# Proteome of uninduced human HD-MB03 Group 3 medulloblastoma cells carrying a doxycycline-inducible PCK2 shRNA (rows 1–278 of 3616)

HD-MB03 is a human cell line derived from a Group 3 medulloblastoma, an aggressive childhood brain tumour subtype often driven by MYC amplification. These cells carry a short hairpin RNA against PCK2, the mitochondrial phosphoenolpyruvate carboxykinase that converts oxaloacetate to phosphoenolpyruvate and links the TCA cycle to glycolysis and gluconeogenesis. The hairpin is expressed only when doxycycline is added, so these untreated cells serve as the baseline with PCK2 not yet knocked down. Whole cells were analysed by label-free data-independent mass spectrometry.

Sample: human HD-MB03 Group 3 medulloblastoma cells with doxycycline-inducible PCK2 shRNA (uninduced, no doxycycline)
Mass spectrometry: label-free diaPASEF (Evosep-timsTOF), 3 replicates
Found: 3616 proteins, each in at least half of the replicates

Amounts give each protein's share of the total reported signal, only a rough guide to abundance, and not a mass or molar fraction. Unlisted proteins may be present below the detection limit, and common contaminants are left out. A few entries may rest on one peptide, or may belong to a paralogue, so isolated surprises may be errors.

| rank | gene name | abundance (%) |
| --- | --- | --- |
| 1 | PKM | 1.7 |
| 2 | H3-3A | 1.3 |
| 3 | H4C1 | 1.3 |
| 4 | EEF1A1/EEF1A1P5 | 1.3 |
| 5 | RPS27A | 1.1 |
| 6 | PRDX1 | 1.1 |
| 7 | HSPA8 | 0.93 |
| 8 | PPIA | 0.92 |
| 9 | GAPDH | 0.89 |
| 10 | ACTB/ACTG1 | 0.89 |
| 11 | MIF | 0.75 |
| 12 | TUBA4A | 0.72 |
| 13 | HSP90AB1 | 0.68 |
| 14 | HSPE1 | 0.65 |
| 15 | ENO1 | 0.54 |
| 16 | HNRNPA2B1 | 0.48 |
| 17 | RPS8 | 0.46 |
| 18 | TUBA1A | 0.44 |
| 19 | DDX17 | 0.43 |
| 20 | HSPD1 | 0.41 |
| 21 | H2AC21 | 0.4 |
| 22 | LDHA | 0.39 |
| 23 | RPS3 | 0.39 |
| 24 | TUBB | 0.39 |
| 25 | RPSA | 0.38 |
| 26 | HNRNPC | 0.36 |
| 27 | PRDX6 | 0.34 |
| 28 | ALDOA | 0.34 |
| 29 | CYFIP1 | 0.33 |
| 30 | PFN1 | 0.32 |
| 31 | LDHB | 0.32 |
| 32 | MDH1 | 0.32 |
| 33 | NME1 | 0.3 |
| 34 | H2BC11/H2BC17/H2BC3/… | 0.29 |
| 35 | TPI1 | 0.29 |
| 36 | RPL12 | 0.28 |
| 37 | EEF2 | 0.28 |
| 38 | PCBP2 | 0.28 |
| 39 | HSPB1 | 0.27 |
| 40 | CS | 0.26 |
| 41 | HSPA9 | 0.25 |
| 42 | STMN1 | 0.25 |
| 43 | HNRNPK | 0.24 |
| 44 | MDH2 | 0.24 |
| 45 | RPS16 | 0.24 |
| 46 | UCHL1 | 0.23 |
| 47 | SRSF2 | 0.23 |
| 48 | GSTP1 | 0.23 |
| 49 | HSP90AA1 | 0.23 |
| 50 | HNRNPU | 0.22 |
| 51 | RAN | 0.22 |
| 52 | RPS6 | 0.22 |
| 53 | PCBP1 | 0.22 |
| 54 | EEF1G | 0.22 |
| 55 | HNRNPD | 0.22 |
| 56 | TUBB4B | 0.21 |
| 57 | HNRNPH1 | 0.21 |
| 58 | VCP | 0.2 |
| 59 | RACK1 | 0.2 |
| 60 | RPL4 | 0.2 |
| 61 | RPL23A | 0.2 |
| 62 | HNRNPDL | 0.2 |
| 63 | BRWD3 | 0.2 |
| 64 | SLC25A6 | 0.19 |
| 65 | CCT8 | 0.18 |
| 66 | UBE2I | 0.18 |
| 67 | PTBP1 | 0.18 |
| 68 | ATP5F1A | 0.18 |
| 69 | HNRNPL | 0.18 |
| 70 | YBX3 | 0.17 |
| 71 | RPL26 | 0.17 |
| 72 | RPS4X | 0.17 |
| 73 | PSAP | 0.17 |
| 74 | RPS25 | 0.17 |
| 75 | RPL6 | 0.17 |
| 76 | AHCYL2 | 0.16 |
| 77 | CFL1 | 0.16 |
| 78 | HSPA1A/HSPA1B | 0.16 |
| 79 | CYCS | 0.16 |
| 80 | TUBA4B | 0.16 |
| 81 | RPS12 | 0.16 |
| 82 | VIM | 0.16 |
| 83 | HNRNPR | 0.16 |
| 84 | ENO3 | 0.16 |
| 85 | RPS14 | 0.16 |
| 86 | RPS18 | 0.15 |
| 87 | RPL36 | 0.15 |
| 88 | PPIB | 0.15 |
| 89 | ATP5F1B | 0.15 |
| 90 | HNRNPA1 | 0.15 |
| 91 | CALR | 0.15 |
| 92 | SOD1 | 0.15 |
| 93 | RPL15 | 0.15 |
| 94 | STMN2 | 0.15 |
| 95 | NME2P1 | 0.15 |
| 96 | SRSF1 | 0.15 |
| 97 | FBLL1 | 0.15 |
| 98 | ENO2 | 0.14 |
| 99 | FAU | 0.14 |
| 100 | TOP1 | 0.14 |
| 101 | LSM3 | 0.14 |
| 102 | H1-4/H1-3/H1-2 | 0.14 |
| 103 | NCL | 0.14 |
| 104 | HDAC1 | 0.14 |
| 105 | TMPO | 0.14 |
| 106 | DDX3X | 0.13 |
| 107 | PHB1 | 0.13 |
| 108 | HSP90B1 | 0.13 |
| 109 | HSPA5 | 0.13 |
| 110 | GOT2 | 0.13 |
| 111 | SSBP1 | 0.13 |
| 112 | RPS20 | 0.13 |
| 113 | CCT3 | 0.13 |
| 114 | NUP160 | 0.13 |
| 115 | RTN4 | 0.12 |
| 116 | RPL13A | 0.12 |
| 117 | RPS15A | 0.12 |
| 118 | RPS11 | 0.12 |
| 119 | RPL27A | 0.12 |
| 120 | SRSF6 | 0.12 |
| 121 | RPLP2 | 0.12 |
| 122 | PGK1 | 0.12 |
| 123 | RPL30 | 0.12 |
| 124 | SFPQ | 0.12 |
| 125 | DYNLL1 | 0.12 |
| 126 | YBX1 | 0.12 |
| 127 | H2AZ1/H2AZ2 | 0.12 |
| 128 | SPATA31F2P/SPATA31F1 | 0.12 |
| 129 | PEBP1 | 0.12 |
| 130 | HMGA1 | 0.12 |
| 131 | SND1 | 0.11 |
| 132 | PA2G4 | 0.11 |
| 133 | AHCY | 0.11 |
| 134 | RPL10 | 0.11 |
| 135 | YWHAZ | 0.11 |
| 136 | HADH | 0.11 |
| 137 | EEF1B2 | 0.11 |
| 138 | RPL11 | 0.11 |
| 139 | SERBP1 | 0.11 |
| 140 | COX5B | 0.11 |
| 141 | RPLP0 | 0.11 |
| 142 | EIF2S3 | 0.11 |
| 143 | RPS7 | 0.11 |
| 144 | CANX | 0.11 |
| 145 | LMNA | 0.11 |
| 146 | TPM2 | 0.11 |
| 147 | RHOA | 0.11 |
| 148 | H2AC11/H2AC7/H2AC20/… | 0.11 |
| 149 | SRC | 0.11 |
| 150 | UBE2N | 0.11 |
| 151 | CACYBP | 0.11 |
| 152 | RBBP4 | 0.11 |
| 153 | PPA1 | 0.11 |
| 154 | H2BC18 | 0.11 |
| 155 | HEATR5B | 0.1 |
| 156 | RPL5 | 0.1 |
| 157 | VDAC1 | 0.1 |
| 158 | RAB6D | 0.1 |
| 159 | RPS9 | 0.1 |
| 160 | PARP1 | 0.1 |
| 161 | GANAB | 0.1 |
| 162 | NPM1 | 0.099 |
| 163 | STIP1 | 0.099 |
| 164 | RPS19 | 0.097 |
| 165 | FASN | 0.097 |
| 166 | HDGF | 0.097 |
| 167 | CCT6A | 0.096 |
| 168 | CLTC | 0.096 |
| 169 | PGAM1 | 0.095 |
| 170 | EIF4A1 | 0.095 |
| 171 | EZR | 0.094 |
| 172 | MRPL49 | 0.092 |
| 173 | RPL31 | 0.092 |
| 174 | FSCN1 | 0.092 |
| 175 | SET | 0.091 |
| 176 | VDAC2 | 0.091 |
| 177 | PARK7 | 0.091 |
| 178 | CCT5 | 0.09 |
| 179 | PDIA4 | 0.09 |
| 180 | NONO | 0.089 |
| 181 | APRT | 0.087 |
| 182 | DHX9 | 0.087 |
| 183 | HIVEP1 | 0.087 |
| 184 | VCL | 0.086 |
| 185 | APEX1 | 0.086 |
| 186 | FEN1 | 0.086 |
| 187 | DBI | 0.086 |
| 188 | CTBP1 | 0.085 |
| 189 | XRCC5 | 0.085 |
| 190 | KDM4A | 0.084 |
| 191 | FLNA | 0.083 |
| 192 | RAP1B | 0.083 |
| 193 | SH3BGRL | 0.083 |
| 194 | PGD | 0.083 |
| 195 | P4HB | 0.083 |
| 196 | VBP1 | 0.082 |
| 197 | SHMT2 | 0.082 |
| 198 | PRDX4 | 0.082 |
| 199 | HNRNPM | 0.082 |
| 200 | RSL1D1 | 0.081 |
| 201 | PTGES3 | 0.08 |
| 202 | TMEM109 | 0.08 |
| 203 | UQCRFS1 | 0.08 |
| 204 | TKT | 0.079 |
| 205 | RPL7 | 0.079 |
| 206 | MATR3 | 0.079 |
| 207 | JPT1 | 0.078 |
| 208 | CCT4 | 0.078 |
| 209 | ANP32A | 0.078 |
| 210 | ARHGDIA | 0.078 |
| 211 | RPL3 | 0.077 |
| 212 | CLIC4 | 0.077 |
| 213 | RBMX | 0.077 |
| 214 | SOD2 | 0.077 |
| 215 | RAB35 | 0.076 |
| 216 | UBE2V1 | 0.076 |
| 217 | PRDX5 | 0.076 |
| 218 | ILF2 | 0.076 |
| 219 | DHX15 | 0.076 |
| 220 | UBE2E1 | 0.075 |
| 221 | ACTN4 | 0.075 |
| 222 | ANXA5 | 0.075 |
| 223 | SNRNP70 | 0.075 |
| 224 | HMGB1 | 0.074 |
| 225 | HNRNPH3 | 0.074 |
| 226 | DDX21 | 0.074 |
| 227 | LRPPRC | 0.074 |
| 228 | YWHAB | 0.074 |
| 229 | BAZ1A | 0.074 |
| 230 | RABEP1 | 0.074 |
| 231 | WNK3 | 0.073 |
| 232 | TMEM97 | 0.073 |
| 233 | BANF1 | 0.073 |
| 234 | XRCC6 | 0.072 |
| 235 | TXN | 0.072 |
| 236 | COX4I1 | 0.072 |
| 237 | DLST | 0.072 |
| 238 | RPL35 | 0.072 |
| 239 | LMNB1 | 0.071 |
| 240 | IDH2 | 0.071 |
| 241 | ACLY | 0.071 |
| 242 | RPS3A | 0.07 |
| 243 | RPL8 | 0.07 |
| 244 | RPL23 | 0.07 |
| 245 | PRKDC | 0.07 |
| 246 | ERP29 | 0.07 |
| 247 | IARS1 | 0.07 |
| 248 | PDCD11 | 0.069 |
| 249 | CSTB | 0.069 |
| 250 | GSN | 0.068 |
| 251 | PCF11 | 0.068 |
| 252 | ANP32B | 0.068 |
| 253 | HCFC1 | 0.068 |
| 254 | SPTAN1 | 0.068 |
| 255 | RAB5C | 0.068 |
| 256 | PABPC1 | 0.068 |
| 257 | HADHB | 0.068 |
| 258 | RPL22 | 0.068 |
| 259 | GDI2 | 0.067 |
| 260 | RPL17 | 0.067 |
| 261 | ATP5PF | 0.067 |
| 262 | MTHFD1 | 0.066 |
| 263 | MRPL12 | 0.066 |
| 264 | RAC1 | 0.066 |
| 265 | EIF4A3 | 0.066 |
| 266 | MACROH2A1 | 0.066 |
| 267 | MAP4 | 0.066 |
| 268 | ZNF207 | 0.065 |
| 269 | UBA1 | 0.065 |
| 270 | DDX39B | 0.065 |
| 271 | SAFB2 | 0.065 |
| 272 | IGF2BP3 | 0.065 |
| 273 | ANXA2 | 0.064 |
| 274 | RPL18A | 0.064 |
| 275 | RPL13 | 0.064 |
| 276 | PAICS | 0.063 |
| 277 | MRTO4 | 0.063 |
| 278 | PDIA3 | 0.063 |

Glycolytic enzymes sit high in the ranking, including pyruvate kinase PKM, GAPDH, alpha-enolase, lactate dehydrogenase A, aldolase A and triosephosphate isomerase, alongside histones, translation elongation factors, ribosomal proteins and heat shock chaperones. Stathmin and UCHL1, which are abundant in neurons and neural tumours, also rank fairly high. Because doxycycline was not given, this profile reflects the line before any PCK2 knockdown.